**Bos taurus NAGA (Alpha-N-acetylgalactosaminidase)**

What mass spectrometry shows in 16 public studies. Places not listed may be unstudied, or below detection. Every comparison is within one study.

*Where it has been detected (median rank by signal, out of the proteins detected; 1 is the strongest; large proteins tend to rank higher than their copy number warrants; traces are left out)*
- granulosa cells  #270 of 4100 (1 study)
- endometrial epithelial cells  #230 of 1700 (1 study)
- MDBK cells  #590 of 3100 (1 study)
- MDBK cells (Bos taurus with Caprine alphaherpesvirus 1)  #600 of 3100 (1 study)
- vitreous humor  #390 of 1200 (1 study)
- kidney  #900 of 5200 (1 study)
- myoblasts  #930 of 4800 (1 study)
- blastocyst  #690 of 2300 (1 study)
- sperm  #690 of 1700 (3 studies, 470 to 910)
- cumulus cells  #890 of 2100 (1 study)
- corpus luteum  #990 of 1700 (1 study)
- testis  #2000 of 4400 (1 study)
- anterior pituitary  #2100 of 3800 (1 study)

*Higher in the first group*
- estrous cycle day 8-12 vs day 5-7 — corpus luteum of German Fleckvieh dairy cows — 2.3× (n=8)
- blastocyst vs 8-12 cell stage — pools of 4 in vivo-developed embryos from Holstein donor cows — 7.3× (n=4)
- conventional differentiation medium vs undifferentiated myoblasts in myoblast medium — primary bovine myoblast lines derived from skeletal muscle and expanded in culture — 3.3× (n=2)

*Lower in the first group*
- TNFα/IL-6/sIL-6R cytokines vs untreated — culture medium of knee articular cartilage explants from 1-2-week-old calves — 1.9× (n=3)
- injury plus cytokines vs untreated — culture medium of knee articular cartilage explants from 1-2-week-old calves — 3× (n=3)